## ZBTB48 Zinc finger and BTB domain-containing protein 48, Homo sapiens

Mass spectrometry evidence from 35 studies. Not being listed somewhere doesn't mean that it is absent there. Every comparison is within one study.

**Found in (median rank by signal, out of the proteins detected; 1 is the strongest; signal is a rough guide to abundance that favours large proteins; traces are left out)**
  blastocyst | #1300 of 5800 (1 study)
  colorectal tumor | #3200 of 10000 (1 study)
  D283 Med cells | #3200 of 9600 (1 study)
  iPSC-derived macrophages | #3600 of 9100 (1 study)
  OCI-Ly1 cells | #4000 of 7900 (1 study)
  induced neurons | #4200 of 7600 (1 study)
  SEM cells | #4400 of 8100 (1 study)
  HEK293 cells | #4700 of 9000 (2 studies, 3900 to 5600)
  germinal vesicle oocytes | #4100 of 6000 (1 study)
  PANC-1 cells | #4900 of 8600 (1 study)
  HCT116 cells | #5200 of 9600 (2 studies, 4500 to 6000)
  trophectoderm-like cells | #5100 of 8600 (1 study)
  K562 cells | #4800 of 7500 (2 studies, 4500 to 5100)
  induced pluripotent stem cells | #5400 of 8700 (2 studies, 4600 to 6200)
  mesenchymal stem cells | #5300 of 7500 (1 study)
  leukemic stem/progenitor cells | #5400 of 7800 (1 study)
  SK-MEL-28 cells | #6400 of 11000 (1 study)
  NCI-H929 cells | #5800 of 8500 (1 study)
  embryoid bodies | #6500 of 9500 (1 study)
  iPSC-derived cardiomyocytes | #7400 of 11000 (1 study)
  1321N1 cells | #7400 of 11000 (1 study)
  MDA-MB-468 cells | #7400 of 11000 (1 study)
  LS180 cells | #7500 of 11000 (1 study)

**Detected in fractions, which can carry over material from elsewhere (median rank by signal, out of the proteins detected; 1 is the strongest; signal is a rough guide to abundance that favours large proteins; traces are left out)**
  glioblastoma cells, mitochondria-associated membranes | #1200 of 7500 (1 study)

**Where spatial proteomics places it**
  high-density nucleosol, including ribosome | HCC827 cells, MCF7 cells, NCI-H322 cells, U251 cells
  nucleus | NCI-H1568 cells, NCI-H2009 cells, HEK293 cells

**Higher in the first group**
  human HEK293T cells | chronic heat stress 39 °C for 1 day vs 37 °C, wild type | 1.6× (n=3)
  human iPSC-derived cells carrying doxycycline-inducible NGN2, cultured feeder-free | day 7 of neuronal induction vs undifferentiated iPSCs | 1.7× (n=3)
  human iPSC-derived cells carrying doxycycline-inducible NGN2, cultured feeder-free | day 14 of neuronal induction vs undifferentiated iPSCs | 1.6× (n=3)
  human induced pluripotent stem cells 201B7 vs human dermal fibroblasts HDF1388 in culture | iPSC 201B7 vs parental dermal fibroblasts | quantified only in iPSC (n=3)
  chromatin fraction of human U2OS cells | H2O2 (60 min) vs untreated | 2.7× (n=4)

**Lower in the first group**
  embryoid bodies differentiated from human HS980 embryonic stem cells vs human HS980 embryonic stem cells | embryoid body differentiation vs undifferentiated stem cells | 1.3× (n=3)
  human HEK293T cells | chronic heat stress 39 °C for 4 days vs 37 °C, Hsp90α knockout | 1.7× (n=3)
  human HEK293T cells | chronic heat stress 39 °C for 4 days vs 37 °C, Hsp90β knockout | 1.6× (n=3)
  human Huh7 cells | 10 µM DUBTAC A1 (48 h) vs DMSO | 2.3× (n=3)
  human induced pluripotent stem cells differentiated into keratinocytes in culture | day 17 of differentiation vs day 0 | 2.5× (n=5)
  human KOLF2.1J iPSCs differentiated into neurons in culture | day 7 of neuronal differentiation vs undifferentiated iPSCs | 1.7× (n=5)
  human KOLF2.1J iPSCs differentiated into neurons in culture | day 10 of neuronal differentiation vs undifferentiated iPSCs | 2.2× (n=5)
  human KOLF2.1J iPSCs differentiated into neurons in culture | day 14 of neuronal differentiation vs undifferentiated iPSCs | 2× (n=5)
  human KOLF2.1J iPSCs differentiated into neurons in culture | day 21 of neuronal differentiation vs undifferentiated iPSCs | 2.2× (n=5)
  human KOLF2.1J iPSCs differentiated into neurons in culture | day 28 of neuronal differentiation vs undifferentiated iPSCs | 2.6× (n=5)
  human OCI-Ly8 diffuse large B cell lymphoma cells | EZH2 inhibitor vs DMSO | 1.5× (n=4)
  human OCI-Ly8 diffuse large B cell lymphoma cells | DOT1L inhibitor plus EZH2 inhibitor vs DMSO | 1.5× (n=4)
  human SH-SY5Y neuroblastoma cells | differentiation for 10 days vs undifferentiated, wild type | 1.5× (n=3)

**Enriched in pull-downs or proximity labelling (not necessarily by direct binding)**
  anti-telomere-factor ChIP pull-downs of crosslinked chromatin from human U2OS cells | ZBTB48 ChIP vs IgG ChIP | quantified only in ZBTB48 ChIP (n=4)
  streptavidin pull-downs after antibody-targeted ProtA-Turbo biotinylation in human U937 cells | H3K9me3-targeted ProtA-Turbo vs IgG-targeted control | quantified only in H3K9me3 targeted (n=3)

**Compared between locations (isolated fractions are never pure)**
  Homo sapiens CD4+ T cells | nucleus vs cytosol, resting cells | 3.1× higher (n=3)

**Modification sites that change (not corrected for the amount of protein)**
  S171 and/or S179 phosphorylation (P10074): human HCT116 cells | Salmonella infection (30 min) vs uninfected | 1.7× higher (n=3)